PC 18:1_22:1

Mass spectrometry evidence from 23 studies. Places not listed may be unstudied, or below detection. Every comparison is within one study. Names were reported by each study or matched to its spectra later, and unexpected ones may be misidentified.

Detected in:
  MIA PaCa-2 cells (Homo sapiens); 3 studies
  liver (Mus musculus); 3 studies
  A549 cells (Homo sapiens); 2 studies
  Hep3B cells (Homo sapiens); 2 studies
  brain (Mus musculus); 2 studies
  17CM98 cells (Canis lupus familiaris); 1 study
  Abram cells (Canis lupus familiaris); 1 study
  Angus cells (Canis lupus familiaris); 1 study
  Bliley cells (Canis lupus familiaris); 1 study
  C2 cells (Canis lupus familiaris); 1 study
  CML10C2 cells (Canis lupus familiaris); 1 study
  CML6M cells (Canis lupus familiaris); 1 study
  CMT12 cells (Canis lupus familiaris); 1 study
  CMT27 cells (Canis lupus familiaris); 1 study
  CTAC cells (Canis lupus familiaris); 1 study
  Cindy-HSA cells (Canis lupus familiaris); 1 study
  D17 cells (Canis lupus familiaris); 1 study
  DH82 cells (Canis lupus familiaris); 1 study
  Den-HSA cells (Canis lupus familiaris); 1 study
  Gracie cells (Canis lupus familiaris); 1 study
  HMPOS cells (Canis lupus familiaris); 1 study
  Jones cells (Canis lupus familiaris); 1 study
  Kinsey cells (Canis lupus familiaris); 1 study
  McKinley cells (Canis lupus familiaris); 1 study
  Moresco cells (Canis lupus familiaris); 1 study
  Nike cells (Canis lupus familiaris); 1 study
  OS24 cells (Canis lupus familiaris); 1 study
  OSA8 cells (Canis lupus familiaris); 1 study
  PARKS cells (Canis lupus familiaris); 1 study
  SB cells (Canis lupus familiaris); 1 study
  STSA-1 cells (Canis lupus familiaris); 1 study
  Tyler1 cells (Canis lupus familiaris); 1 study
  Tyler2 cells (Canis lupus familiaris); 1 study
  Yamane cells (Canis lupus familiaris); 1 study
  skeletal muscle (Danio rerio); 1 study
  MDA-MB-231 cells (Homo sapiens); 1 study
  A375 cells (Homo sapiens); 1 study
  A549 cells (Homo sapiens with Rickettsia parkeri); 1 study
  MCF-7 cells (Homo sapiens); 1 study
  T-47D cells (Homo sapiens); 1 study
  PANC-1 cells (Homo sapiens); 1 study
  RCC4 cells (Homo sapiens); 1 study
  brain (Mesocricetus auratus); 1 study
  ear skin (Mus musculus); 1 study
  heart (Mus musculus); 1 study
  liver tumor (Mus musculus); 1 study
  CD8+ T cells (Mus musculus); 1 study
  bone marrow-derived macrophages (Mus musculus); 1 study
  lung (Rattus norvegicus); 1 study

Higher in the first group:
  ranolazine vs no ranolazine, in vemurafenib-resistant cells — human A375 melanoma cells — 3.6× (n=4)
  doxycycline vs no doxycycline, full-length NRF2 construct — human A549 lung cancer cells with doxycycline-inducible NRF2 shRNA and rescue construct — 1.5× (n=4)
  full-length NRF2 vs luciferase construct, both with doxycycline — human A549 lung cancer cells with doxycycline-inducible NRF2 shRNA and rescue construct — 1.5× (n=4)
  oleic acid (24 h) vs basal medium, in wild-type PNPLA3 cells — human Hep3B cells expressing wild-type PNPLA3 — 2× (n=12)
  oleic acid (24 h) vs basal medium, in PNPLA3(I148M) cells — human Hep3B cells expressing PNPLA3(I148M) — 2.2× (n=12)

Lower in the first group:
  vemurafenib-resistant vs parental — human A375 melanoma cells — 2.7× (n=4)
  LPS plus IFNγ vs untreated — bone marrow-derived macrophages from mice — 4.7× (n=4)
  giredestrant (1 nM, 7 days) vs DMSO — human MCF-7 breast cancer cells — 1.7× (n=4)
  giredestrant (1 nM, 7 days) vs DMSO — human T-47D breast cancer cells — 1.7× (n=4)
  giredestrant plus palbociclib (7 days) vs DMSO — human T-47D breast cancer cells — 2.4× (n=4)